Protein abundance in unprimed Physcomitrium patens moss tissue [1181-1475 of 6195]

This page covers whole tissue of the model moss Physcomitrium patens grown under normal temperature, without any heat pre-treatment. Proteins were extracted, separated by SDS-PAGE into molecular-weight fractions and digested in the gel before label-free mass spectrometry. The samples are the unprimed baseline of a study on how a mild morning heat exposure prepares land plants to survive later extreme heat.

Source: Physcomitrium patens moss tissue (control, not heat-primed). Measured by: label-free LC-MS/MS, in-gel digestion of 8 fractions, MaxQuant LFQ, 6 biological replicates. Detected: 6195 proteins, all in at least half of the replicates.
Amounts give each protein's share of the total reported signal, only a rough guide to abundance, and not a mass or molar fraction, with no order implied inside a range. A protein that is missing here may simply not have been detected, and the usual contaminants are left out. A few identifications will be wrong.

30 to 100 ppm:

| gene | protein id | protein | organism |
| --- | --- | --- | --- |
| ALDH12A | A9S190 | Mitochondrial P5CDH | Physcomitrium patens |
| Arl5A1 | A9RFM8 | Arl5-family small GTPase | Physcomitrium patens |
| Arl8A3 | A9RFQ6 | Arl8-family small GTPase | Physcomitrium patens |
| atp8 | Q1XGD0 | ATPase subunit 8 | Physcomitrium patens |
| cox1 | Q1XGD3 | Cytochrome c oxidase subunit 1 | Physcomitrium patens |
| cox2 | Q1XGA9 | Cytochrome c oxidase subunit 2 | Physcomitrium patens |
| EIF6 | A9U0L0 | Eukaryotic translation initiation factor 6 | Physcomitrium patens |
| FTR2 | A9SNX1 | Ferric iron permease FTR1-like protein | Physcomitrium patens |
| HTR1507 | A9RIZ2 | Histone H3 | Physcomitrium patens |
| infA | Q6YXL2 | Translation initiation factor IF-1, chloroplastic | Physcomitrium patens |
| Mcb1 | Q9LM05 | Multiubiquitin chain-binding protein | Physcomitrium patens |
| nad7 | Q9G6N7 | NADH dehydrogenase | Physcomitrium patens |
| ndhM | A9THA7 | NAD(P)H-quinone oxidoreductase subunit M, chloroplastic | Physcomitrium patens |
| P15559xps | P15559xps |  |  |
| Per1 | A9RJ06 | Uncharacterized protein | Physcomitrium patens |
| PFP-BETA | A9T4E0 | Pyrophosphate--fructose 6-phosphate 1-phosphotransferase subunit beta | Physcomitrium patens |
| PHYPADRAFT_104532 | A9RGM9 | GMP synthase [glutamine-hydrolyzing] | Physcomitrium patens |
| PHYPADRAFT_104542 | A9RGU9 | Coatomer subunit delta | Physcomitrium patens |
| PHYPADRAFT_104797 | A9RL60 | Mitochondrial import receptor subunit TOM20 | Physcomitrium patens |
| PHYPADRAFT_106212 | A9SCR2 | Uncharacterized protein | Physcomitrium patens |
| PHYPADRAFT_106904 | A9SRC9 | methionine--tRNA ligase | Physcomitrium patens |
| PHYPADRAFT_107913 | A9TD19 | Uncharacterized protein | Physcomitrium patens |
| PHYPADRAFT_108022 | A9TF05 | RanBD1 domain-containing protein | Physcomitrium patens |
| PHYPADRAFT_108695 | A9TSL2 | RmlD-like substrate binding domain-containing protein | Physcomitrium patens |
| PHYPADRAFT_108784 | A9TTX1 | Pyruvate kinase | Physcomitrium patens |
| PHYPADRAFT_108826 | A9TUQ5 | Large ribosomal subunit protein uL6 alpha-beta domain-containing protein | Physcomitrium patens |
| PHYPADRAFT_109539 | A9RN42 | Ribosomal protein | Physcomitrium patens |
| PHYPADRAFT_110122 | A9SXJ2 | Isochorismatase-like domain-containing protein | Physcomitrium patens |
| PHYPADRAFT_110253 | A9T7K4 | Mitochondrial import inner membrane translocase subunit | Physcomitrium patens |
| PHYPADRAFT_110504 | A9TQV8 | 40S ribosomal protein S8 | Physcomitrium patens |
| PHYPADRAFT_110623 | A9U0C7 | V-type proton ATPase subunit | Physcomitrium patens |
| PHYPADRAFT_111236 | A9RBL0 | Malic enzyme | Physcomitrella patens |
| PHYPADRAFT_111365 | A9RCW0 | Predicted protein | Physcomitrella patens |
| PHYPADRAFT_111640 | A9RCQ9 | Predicted protein | Physcomitrella patens |
| PHYPADRAFT_112045 | A9RDW8 | Predicted protein | Physcomitrella patens |
| PHYPADRAFT_113417 | A9RFD8 | V-type proton ATPase subunit a | Physcomitrella patens |
| PHYPADRAFT_113971 | A9RGR3 | Thioredoxin | Physcomitrella patens |
| PHYPADRAFT_114028 | A9RGM6 | Predicted protein | Physcomitrella patens |
| PHYPADRAFT_114623 | A9RHV4 | Predicted protein | Physcomitrella patens |
| PHYPADRAFT_114684 | A9RIE5 | Predicted protein | Physcomitrella patens |
| PHYPADRAFT_115450 | A9RJN3 | Predicted protein | Physcomitrella patens |
| PHYPADRAFT_115500 | A9RJU9 | Predicted protein | Physcomitrella patens |
| PHYPADRAFT_115657 | A9RKU2 | Predicted protein | Physcomitrella patens |
| PHYPADRAFT_118087 | A9RQL9 | ATP-dependent Clp protease proteolytic subunit | Physcomitrella patens |
| PHYPADRAFT_118389 | A9RRL7 | Predicted protein | Physcomitrella patens |
| PHYPADRAFT_118885 | A9RSR9 | Predicted protein | Physcomitrella patens |
| PHYPADRAFT_119915 | A9RV32 | Uncharacterized protein | Physcomitrella patens |
| PHYPADRAFT_121831 | A9RZ28 | Predicted protein | Physcomitrella patens |
| PHYPADRAFT_122115 | A9S048 | Predicted protein | Physcomitrella patens |
| PHYPADRAFT_122286 | A9S0M3 | Predicted protein | Physcomitrella patens |
| PHYPADRAFT_122377 | A9S0J8 | Predicted protein | Physcomitrella patens |
| PHYPADRAFT_123025 | A9S1W6 | Predicted protein | Physcomitrella patens |
| PHYPADRAFT_123902 | A9S485 | Pyruvate dehydrogenase E1 component subunit alpha | Physcomitrella patens |
| PHYPADRAFT_123965 | A9S4K0 | Predicted protein | Physcomitrella patens |
| PHYPADRAFT_124760 | A9S6D7 | Predicted protein | Physcomitrella patens |
| PHYPADRAFT_126860 | A9SB17 | Serpin domain-containing protein | Physcomitrium patens |
| PHYPADRAFT_127641 | A9SCX0 | Cysteine proteinase inhibitor | Physcomitrella patens |
| PHYPADRAFT_128069 | A9SDN4 | Arogenate dehydratase | Physcomitrella patens |
| PHYPADRAFT_128158 | A9SDT9 | Predicted protein | Physcomitrella patens |
| PHYPADRAFT_129067 | A9SFU8 | ubiquitinyl hydrolase 1 | Physcomitrium patens |
| PHYPADRAFT_129173 | A9SFM8 | Predicted protein | Physcomitrella patens |
| PHYPADRAFT_129343 | A9SGA5 | Predicted protein | Physcomitrella patens |
| PHYPADRAFT_130417 | A9SIL2 | Uncharacterized protein | Physcomitrella patens |
| PHYPADRAFT_130725 | A9SJ91 | Predicted protein | Physcomitrella patens |
| PHYPADRAFT_132330 | A9SMK1 | Predicted protein | Physcomitrella patens |
| PHYPADRAFT_132626 | A9SNB5 | Uncharacterized protein | Physcomitrella patens |
| PHYPADRAFT_132791 | A9SNL4 | UspA domain-containing protein | Physcomitrium patens |
| PHYPADRAFT_132914 | A9SNV9 | Predicted protein | Physcomitrella patens |
| PHYPADRAFT_132915 | A9SNT9 | Nudix hydrolase domain-containing protein | Physcomitrium patens |
| PHYPADRAFT_133320 | A9SPT5 | Predicted protein | Physcomitrella patens |
| PHYPADRAFT_134750 | A9SSV1 | Predicted protein | Physcomitrella patens |
| PHYPADRAFT_134897 | A9ST45 | Predicted protein | Physcomitrella patens |
| PHYPADRAFT_135086 | A9ST97 | Predicted protein | Physcomitrella patens |
| PHYPADRAFT_13532 | A9TBG1 | Predicted protein | Physcomitrella patens |
| PHYPADRAFT_135679 | A9SV00 | Predicted protein | Physcomitrella patens |
| PHYPADRAFT_136708 | A9SX87 | Predicted protein | Physcomitrella patens |
| PHYPADRAFT_136845 | A9SXF8 | Predicted protein | Physcomitrella patens |
| PHYPADRAFT_137606 | A9SYT0 | Predicted protein | Physcomitrella patens |
| PHYPADRAFT_137938 | A9SZJ2 | inorganic diphosphatase | Physcomitrium patens |
| PHYPADRAFT_137950 | A9SZH7 | S-(hydroxymethyl)glutathione dehydrogenase | Physcomitrella patens |
| PHYPADRAFT_137980 | A9SZI6 | Predicted protein | Physcomitrella patens |
| PHYPADRAFT_138266 | A9T0F2 | Predicted protein | Physcomitrella patens |
| PHYPADRAFT_138353 | A9T0D9 | Pyrroline-5-carboxylate reductase | Physcomitrella patens |
| PHYPADRAFT_138907 | A9T1X0 | Uncharacterized protein | Physcomitrium patens |
| PHYPADRAFT_139540 | A9T398 | Predicted protein | Physcomitrella patens |
| PHYPADRAFT_139809 | A9T3R3 | Predicted protein | Physcomitrella patens |
| PHYPADRAFT_141240 | A9T6Y6 | Predicted protein | Physcomitrella patens |
| PHYPADRAFT_141673 | A9T851 | Predicted protein | Physcomitrella patens |
| PHYPADRAFT_142162 | A9T9B8 | Predicted protein | Physcomitrella patens |
| PHYPADRAFT_142380 | A9T9Y6 | Predicted protein | Physcomitrella patens |
| PHYPADRAFT_143447 | A9TCD1 | Predicted protein | Physcomitrella patens |
| PHYPADRAFT_143600 | A9TCS8 | Predicted protein | Physcomitrella patens |
| PHYPADRAFT_144006 | A9TDQ4 | Predicted protein | Physcomitrella patens |
| PHYPADRAFT_144349 | A9TEJ7 | Predicted protein | Physcomitrella patens |
| PHYPADRAFT_144799 | A9TFF6 | Predicted protein | Physcomitrella patens |
| PHYPADRAFT_145124 | A9TG97 | Predicted protein | Physcomitrella patens |
| PHYPADRAFT_146242 | A9TIX8 | Predicted protein | Physcomitrella patens |
| PHYPADRAFT_146632 | A9TJV6 | Predicted protein | Physcomitrella patens |
| PHYPADRAFT_146650 | A9TJT2 | Reticulon-like protein | Physcomitrella patens |
| PHYPADRAFT_146721 | A9TJZ6 | Predicted protein | Physcomitrella patens |
| PHYPADRAFT_146960 | A9TKI1 | Predicted protein | Physcomitrella patens |
| PHYPADRAFT_147333 | A9TLH3 | Predicted protein | Physcomitrella patens |
| PHYPADRAFT_147350 | A9TLJ0 | Carboxypeptidase | Physcomitrella patens |
| PHYPADRAFT_147916 | A9TN09 | Predicted protein | Physcomitrella patens |
| PHYPADRAFT_148638 | A9TPN5 | Fructose-bisphosphate aldolase | Physcomitrella patens |
| PHYPADRAFT_148801 | A9TPZ0 | Predicted protein | Physcomitrella patens |
| PHYPADRAFT_148936 | A9TQ97 | Predicted protein | Physcomitrella patens |
| PHYPADRAFT_150487 | A9TTS5 | Predicted protein | Physcomitrella patens |
| PHYPADRAFT_151003 | A9TUM7 | Predicted protein | Physcomitrella patens |
| PHYPADRAFT_151163 | A9TUX8 | indole-3-glycerol-phosphate synthase | Physcomitrium patens |
| PHYPADRAFT_151263 | A9TV68 | Predicted protein | Physcomitrella patens |
| PHYPADRAFT_151861 | A9TWI8 | Predicted protein | Physcomitrella patens |
| PHYPADRAFT_152300 | A9TXI7 | Predicted protein | Physcomitrella patens |
| PHYPADRAFT_153950 | A9U0Q4 | Purple acid phosphatase | Physcomitrella patens |
| PHYPADRAFT_154541 | A9U207 | Predicted protein | Physcomitrella patens |
| PHYPADRAFT_15531 | A9T3Z2 | Predicted protein | Physcomitrella patens |
| PHYPADRAFT_155401 | A9U3E4 | Predicted protein | Physcomitrella patens |
| PHYPADRAFT_155619 | A9U3P6 | Predicted protein | Physcomitrella patens |
| PHYPADRAFT_158499 | A9RC00 | Uncharacterized protein | Physcomitrium patens |
| PHYPADRAFT_159404 | A9RJA3 | Predicted protein | Physcomitrella patens |
| PHYPADRAFT_160332 | A9RPY2 | Predicted protein | Physcomitrella patens |
| PHYPADRAFT_161771 | A9RYF9 | Predicted protein | Physcomitrella patens |
| PHYPADRAFT_162309 | A9S1D8 | NADH dehydrogenase [ubiquinone] 1 alpha subcomplex subunit 13 | Physcomitrium patens |
| PHYPADRAFT_162911 | A9S567 | Predicted protein | Physcomitrella patens |
| PHYPADRAFT_163030 | A9S636 | Importin N-terminal domain-containing protein | Physcomitrium patens |
| PHYPADRAFT_163217 | A9S780 | Predicted protein | Physcomitrella patens |
| PHYPADRAFT_163238 | A9S7C7 | Predicted protein | Physcomitrella patens |
| PHYPADRAFT_164493 | A9SE82 | 3-hydroxyisobutyryl-CoA hydrolase | Physcomitrium patens |
| PHYPADRAFT_164756 | A9SGD5 | Predicted protein | Physcomitrella patens |
| PHYPADRAFT_165118 | A9SIT1 | Uncharacterized protein | Physcomitrium patens |
| PHYPADRAFT_165454 | A9SKP5 | SAM domain-containing protein | Physcomitrium patens |
| PHYPADRAFT_165587 | A9SLJ6 | J domain-containing protein | Physcomitrium patens |
| PHYPADRAFT_165589 | A9SLJ8 | E2 ubiquitin-conjugating enzyme | Physcomitrium patens |
| PHYPADRAFT_165791 | A9SN18 | Predicted protein | Physcomitrella patens |
| PHYPADRAFT_166351 | A9SSP2 | Predicted protein | Physcomitrella patens |
| PHYPADRAFT_167081 | A9SY07 | Predicted protein | Physcomitrella patens |
| PHYPADRAFT_168022 | A9T4J8 | Predicted protein | Physcomitrella patens |
| PHYPADRAFT_168121 | A9T574 | Pirin N-terminal domain-containing protein | Physcomitrium patens |
| PHYPADRAFT_168413 | A9T6U7 | Leucine-rich repeat-containing N-terminal plant-type domain-containing protein | Physcomitrium patens |
| PHYPADRAFT_168546 | A9T7T8 | Alpha-1,4 glucan phosphorylase | Physcomitrella patens |
| PHYPADRAFT_168786 | A9T9J1 | Predicted protein | Physcomitrella patens |
| PHYPADRAFT_168994 | A9TAV9 | Alpha-soluble NSF attachment protein | Physcomitrium patens |
| PHYPADRAFT_169106 | A9TBB5 | NADP-dependent oxidoreductase domain-containing protein | Physcomitrium patens |
| PHYPADRAFT_169486 | A9TDU4 | Uncharacterized protein | Physcomitrium patens |
| PHYPADRAFT_169645 | A9TEP2 | phosphoglycerate mutase (2,3-diphosphoglycerate-independent) | Physcomitrium patens |
| PHYPADRAFT_169691 | A9TEY8 | Predicted protein | Physcomitrella patens |
| PHYPADRAFT_170350 | A9TJ27 | T-complex protein 1 subunit epsilon | Physcomitrium patens |
| PHYPADRAFT_170367 | A9TJ53 | Predicted protein | Physcomitrella patens |
| PHYPADRAFT_170720 | A9TLD4 | Predicted protein | Physcomitrella patens |
| PHYPADRAFT_170950 | A9TN07 | Predicted protein | Physcomitrella patens |
| PHYPADRAFT_171446 | A9TQZ0 | Uncharacterized protein | Physcomitrium patens |
| PHYPADRAFT_171503 | A9TR89 | Predicted protein | Physcomitrella patens |
| PHYPADRAFT_171605 | A9TS03 | Predicted protein | Physcomitrella patens |
| PHYPADRAFT_171903 | A9TTS4 | Predicted protein | Physcomitrella patens |
| PHYPADRAFT_171963 | A9TU35 | Predicted protein | Physcomitrella patens |
| PHYPADRAFT_172596 | A9TXW9 | 40S ribosomal protein S7 | Physcomitrium patens |
| PHYPADRAFT_173113 | A9U149 | Predicted protein | Physcomitrella patens |
| PHYPADRAFT_173554 | A9U407 | Predicted protein | Physcomitrella patens |
| PHYPADRAFT_173651 | A9U4P2 | RNA helicase | Physcomitrium patens |
| PHYPADRAFT_173932 | A9RCS4 | Phospho-2-dehydro-3-deoxyheptonate aldolase | Physcomitrella patens |
| PHYPADRAFT_174196 | A9REN8 | Peptidyl-prolyl cis-trans isomerase | Physcomitrella patens |
| PHYPADRAFT_174431 | A9RFY5 | ATP citrate synthase | Physcomitrium patens |
| PHYPADRAFT_175584 | A9RJR7 | Coatomer subunit zeta | Physcomitrium patens |
| PHYPADRAFT_175680 | A9RK14 | Predicted protein | Physcomitrella patens |
| PHYPADRAFT_175716 | A9RK31 | PsbP C-terminal domain-containing protein | Physcomitrium patens |
| PHYPADRAFT_175904 | A9RKJ0 | Uncharacterized protein | Physcomitrium patens |
| PHYPADRAFT_176127 | A9RLD4 | BAHD family acyltransferase, clade V | Physcomitrium patens |
| PHYPADRAFT_176757 | A9RNJ1 | Large ribosomal subunit protein bL27c | Physcomitrium patens |
| PHYPADRAFT_176926 | A9RPH2 | Adenosylhomocysteinase | Physcomitrium patens |
| PHYPADRAFT_177185 | A9RQU3 | Cytochrome P450 | Physcomitrium patens |
| PHYPADRAFT_178260 | A9RUJ1 | Cupin type-2 domain-containing protein | Physcomitrium patens |
| PHYPADRAFT_178335 | A9RUW5 | 60S ribosomal protein L6 | Physcomitrium patens |
| PHYPADRAFT_179590 | A9RYI0 | Enoyl reductase (ER) domain-containing protein | Physcomitrium patens |
| PHYPADRAFT_180068 | A9S0L2 | Proteasome subunit beta type | Physcomitrium patens |
| PHYPADRAFT_181145 | A9S4D4 | DUF538 family protein | Physcomitrium patens |
| PHYPADRAFT_181428 | A9S5C6 | fumarate hydratase | Physcomitrium patens |
| PHYPADRAFT_182174 | A9S814 | Strictosidine synthase conserved region domain-containing protein | Physcomitrium patens |
| PHYPADRAFT_182654 | A9S9W5 | Uncharacterized protein | Physcomitrella patens |
| PHYPADRAFT_182738 | A9SA41 | Uncharacterized protein | Physcomitrium patens |
| PHYPADRAFT_184654 | A9SGB5 | Ribosomal protein L13a | Physcomitrium patens |
| PHYPADRAFT_186418 | A9SM39 | Predicted protein | Physcomitrella patens |
| PHYPADRAFT_187235 | A9SPY5 | Uncharacterized protein | Physcomitrium patens |
| PHYPADRAFT_188189 | A9ST64 | Cytochrome P450 | Physcomitrium patens |
| PHYPADRAFT_188911 | A9SVU5 | 60S ribosomal protein L13 | Physcomitrium patens |
| PHYPADRAFT_189194 | A9SWV7 | Methyltransferase | Physcomitrium patens |
| PHYPADRAFT_189333 | A9SX53 | Predicted protein | Physcomitrella patens |
| PHYPADRAFT_192019 | A9T676 | Uncharacterized protein | Physcomitrium patens |
| PHYPADRAFT_192028 | A9T684 | Peptidase M3A/M3B catalytic domain-containing protein | Physcomitrium patens |
| PHYPADRAFT_192921 | A9T9N8 | UDP-glucuronate decarboxylase | Physcomitrium patens |
| PHYPADRAFT_192944 | A9T9U2 | Sulfite oxidase | Physcomitrium patens |
| PHYPADRAFT_193706 | A9TCE6 | Predicted protein | Physcomitrella patens |
| PHYPADRAFT_193985 | A9TDK9 | Predicted protein | Physcomitrella patens |
| PHYPADRAFT_194278 | A9TEJ4 | Phosphatase PP2A regulatory subunit A/Splicing factor 3B subunit 1-like HEAT repeat domain-containing protein | Physcomitrium patens |
| PHYPADRAFT_194639 | A9TFP4 | Proteasome subunit alpha type | Physcomitrium patens |
| PHYPADRAFT_195309 | A9TI54 | Calcium load-activated calcium channel | Physcomitrium patens |
| PHYPADRAFT_195311 | A9TI55 | L-lactate dehydrogenase | Physcomitrium patens |
| PHYPADRAFT_195952 | A9TKG9 | Predicted protein | Physcomitrella patens |
| PHYPADRAFT_196385 | A9TMB2 | Phytanoyl-CoA dioxygenase | Physcomitrium patens |
| PHYPADRAFT_196863 | A9TP02 | Succinate dehydrogenase [ubiquinone] flavoprotein subunit, mitochondrial | Physcomitrium patens |
| PHYPADRAFT_197071 | A9TPQ8 | 40S ribosomal protein S4 | Physcomitrium patens |
| PHYPADRAFT_197412 | A9TR20 | GDP-L-fucose synthase | Physcomitrium patens |
| PHYPADRAFT_197945 | A9TSY1 | Predicted protein | Physcomitrella patens |
| PHYPADRAFT_197946 | A9RR49 | SUI1 domain-containing protein | Physcomitrium patens |
| PHYPADRAFT_19797 | A9SY68 | Predicted protein | Physcomitrella patens |
| PHYPADRAFT_198839 | A9TW16 | Glucose-6-phosphate isomerase | Physcomitrium patens |
| PHYPADRAFT_199511 | A9TYH2 | Predicted protein | Physcomitrella patens |
| PHYPADRAFT_199581 | A9TYQ6 | Band 7 domain-containing protein | Physcomitrium patens |
| PHYPADRAFT_200564 | A9U2F5 | Predicted protein | Physcomitrella patens |
| PHYPADRAFT_203627 | A9RLF4 | Clustered mitochondria protein homolog | Physcomitrella patens |
| PHYPADRAFT_203676 | A9RLI9 | Nucleolar protein 56 | Physcomitrium patens |
| PHYPADRAFT_203929 | A9RML4 | RRM domain-containing protein | Physcomitrium patens |
| PHYPADRAFT_204626 | A9RQ90 | 40S ribosomal protein S19 | Physcomitrium patens |
| PHYPADRAFT_205128 | A9RS79 | Branched-chain-amino-acid aminotransferase | Physcomitrium patens |
| PHYPADRAFT_205228 | A9RSM0 | Predicted protein | Physcomitrella patens |
| PHYPADRAFT_205346 | A9RT49 | TCTP domain-containing protein | Physcomitrium patens |
| PHYPADRAFT_206822 | A9RY73 | Predicted protein | Physcomitrella patens |
| PHYPADRAFT_208285 | A9S3J2 | Large ribosomal subunit protein uL15/eL18 domain-containing protein | Physcomitrium patens |
| PHYPADRAFT_208383 | A9S3X4 | glutamate--tRNA ligase | Physcomitrium patens |
| PHYPADRAFT_209606 | A9S836 | Predicted protein | Physcomitrella patens |
| PHYPADRAFT_209895 | A9S997 | 26S proteasome regulatory subunit RPN7 | Physcomitrium patens |
| PHYPADRAFT_210187 | A9S9S4 | Ferritin | Physcomitrium patens |
| PHYPADRAFT_210266 | A9SAG5 | Eukaryotic translation initiation factor 3 subunit C | Physcomitrella patens |
| PHYPADRAFT_210315 | A9SAN0 | Coatomer subunit beta' | Physcomitrium patens |
| PHYPADRAFT_211955 | A9SG19 | Alpha-MPP | Physcomitrium patens |
| PHYPADRAFT_212421 | A9SHI9 | Succinate--CoA ligase [ADP-forming] subunit alpha, mitochondrial | Physcomitrium patens |
| PHYPADRAFT_212538 | A9SHY1 | Predicted protein | Physcomitrella patens |
| PHYPADRAFT_213647 | A9SLL2 | Uncharacterized protein | Physcomitrium patens |
| PHYPADRAFT_214514 | A9SPQ1 | Farnesyl diphosphate synthase | Physcomitrium patens |
| PHYPADRAFT_215432 | A9SSX9 | mannose-1-phosphate guanylyltransferase | Physcomitrium patens |
| PHYPADRAFT_215872 | A9SUJ1 | Cytochrome b5 heme-binding domain-containing protein | Physcomitrium patens |
| PHYPADRAFT_216093 | A9SVA0 | Predicted protein | Physcomitrella patens |
| PHYPADRAFT_217333 | A9SZ47 | 14-3-3 domain-containing protein | Physcomitrium patens |
| PHYPADRAFT_219059 | A9T5F4 | Coatomer subunit beta | Physcomitrella patens |
| PHYPADRAFT_219553 | A9T772 | THAP4-like heme-binding domain-containing protein | Physcomitrium patens |
| PHYPADRAFT_219993 | A9T8R5 | Predicted protein | Physcomitrella patens |
| PHYPADRAFT_220157 | A9T9L2 | Predicted protein | Physcomitrella patens |
| PHYPADRAFT_22044 | A9RBL3 | Uncharacterized protein | Physcomitrella patens |
| PHYPADRAFT_220749 | A9TBK1 | UMP-CMP kinase | Physcomitrium patens |
| PHYPADRAFT_220863 | A9TBY0 | 14-3-3 domain-containing protein | Physcomitrium patens |
| PHYPADRAFT_221076 | A9TCW8 | Enhancer of rudimentary homolog | Physcomitrium patens |
| PHYPADRAFT_221198 | A9TDH4 | UDP-glucuronate decarboxylase | Physcomitrium patens |
| PHYPADRAFT_225469 | A9TU19 | Predicted protein | Physcomitrella patens |
| PHYPADRAFT_225742 | A9TV49 | Importin N-terminal domain-containing protein | Physcomitrium patens |
| PHYPADRAFT_226188 | A9TWP8 | Asparagine synthetase [glutamine-hydrolyzing] | Physcomitrium patens |
| PHYPADRAFT_226751 | A9TYT4 | Uncharacterized protein | Physcomitrium patens |
| PHYPADRAFT_227167 | A9U0D5 | threonine--tRNA ligase | Physcomitrium patens |
| PHYPADRAFT_227318 | A9U0W2 | Protein disulfide-isomerase | Physcomitrium patens |
| PHYPADRAFT_228044 | A9U3R0 | Predicted protein | Physcomitrella patens |
| PHYPADRAFT_228172 | A9U4A8 | Ribosomal eL28/Mak16 domain-containing protein | Physcomitrium patens |
| PHYPADRAFT_233342 | A9SGQ8 | Predicted protein | Physcomitrella patens |
| PHYPADRAFT_234776 | A9SF41 | Predicted protein | Physcomitrella patens |
| PHYPADRAFT_234790 | A9SFI1 | Dolichyl-diphosphooligosaccharide--protein glycosyltransferase 48 kDa subunit | Physcomitrium patens |
| PHYPADRAFT_23507 | A9RMF6 | Predicted protein | Physcomitrella patens |
| PHYPADRAFT_2572 | A9TFH5 | Predicted protein | Physcomitrella patens |
| PHYPADRAFT_27445 | A9RUE0 | Predicted protein | Physcomitrella patens |
| PHYPADRAFT_27453 | A9REV7 | Predicted protein | Physcomitrella patens |
| PHYPADRAFT_36133 | A9RSB6 | Predicted protein | Physcomitrella patens |
| PHYPADRAFT_36309 | A9TAY6 | Predicted protein | Physcomitrella patens |
| PHYPADRAFT_38592 | A9RBY5 | Uncharacterized protein | Physcomitrella patens |
| PHYPADRAFT_47557 | A9T1Y2 | Predicted protein | Physcomitrella patens |
| PHYPADRAFT_47937 | A9S7Y5 | Predicted protein | Physcomitrella patens |
| PHYPADRAFT_48042 | A9SXM8 | Predicted protein | Physcomitrella patens |
| PHYPADRAFT_48771 | A9RR04 | Predicted protein | Physcomitrella patens |
| PHYPADRAFT_55802 | A9RPA1 | Predicted protein | Physcomitrella patens |
| PHYPADRAFT_56143 | A9RU75 | Uncharacterized protein | Physcomitrella patens |
| PHYPADRAFT_57046 | A9S761 | Obg-like ATPase 1 | Physcomitrella patens |
| PHYPADRAFT_5986 | A9TZU6 | Succinate dehydrogenase [ubiquinone] iron-sulfur subunit, mitochondrial | Physcomitrella patens |
| PHYPADRAFT_60312 | A9TI14 | Predicted protein | Physcomitrella patens |
| PHYPADRAFT_6130 | A9T8R9 | Predicted protein | Physcomitrella patens |
| PHYPADRAFT_62167 | A9RBJ1 | Tyrosine--tRNA ligase | Physcomitrium patens |
| PHYPADRAFT_62204 | A9RDI8 | ER membrane protein complex subunit 4 | Physcomitrium patens |
| PHYPADRAFT_62212 | A9RDX6 | Plastocyanin | Physcomitrium patens |
| PHYPADRAFT_62365 | A9RPJ4 | Phosphoribulokinase | Physcomitrella patens |
| PHYPADRAFT_63807 | A9RB85 | Uncharacterized protein | Physcomitrella patens |
| PHYPADRAFT_67193 | A9RK35 | Aminomethyltransferase | Physcomitrella patens |
| PHYPADRAFT_69881 | A9RS92 | Predicted protein | Physcomitrella patens |
| PHYPADRAFT_70580 | A9RU38 | NADH:ubiquinone oxidoreductase 76 kDa subunit | Physcomitrium patens |
| PHYPADRAFT_73095 | A9S0U7 | Predicted protein | Physcomitrella patens |
| PHYPADRAFT_77457 | A9SCD5 | Predicted protein | Physcomitrella patens |
| PHYPADRAFT_7932 | A9TQK5 | Predicted protein | Physcomitrella patens |
| PHYPADRAFT_82283 | A9SPS4 | ATP-dependent Clp protease proteolytic subunit | Physcomitrella patens |
| PHYPADRAFT_83538 | A9SSU2 | Predicted protein | Physcomitrella patens |
| PHYPADRAFT_89421 | A9T8C5 | Ubiquinol oxidase | Physcomitrella patens |
| PHYPADRAFT_9020 | A9TBY1 | Predicted protein | Physcomitrella patens |
| PHYPADRAFT_91821 | A9TES8 | Predicted protein | Physcomitrella patens |
| PHYPADRAFT_92262 | A9TFZ2 | Uncharacterized protein | Physcomitrium patens |
| PHYPADRAFT_92381 | A9TGA1 | Predicted protein | Physcomitrella patens |
| PHYPADRAFT_95637 | A9TQ07 | Uncharacterized protein | Physcomitrella patens |
| ppabcg2 | A9TKZ5 | ATP-binding cassette transporter, subfamily G, member 2, group WBC protein PpABCG2 | Physcomitrella patens |
| ppabcg23 | A9TPG6 | ATP-binding cassette transporter, subfamily G, member 23, group PDR protein PpABCG23 | Physcomitrella patens |
| RabC15 | A9S7F0 | Rab18/RabC-family small GTPase | Physcomitrella patens |
| rps18 | Q6YXM4 | Small ribosomal subunit protein bS18c | Physcomitrium patens |
| TOP6B | A9TJG7 | DNA topoisomerase 6 subunit B | Physcomitrella patens |
| ycf2 | P61243 | Protein Ycf2 | Physcomitrium patens |
| YKT6A1 | A9TB08 | R-SNARE, YKT6-family | Physcomitrium patens |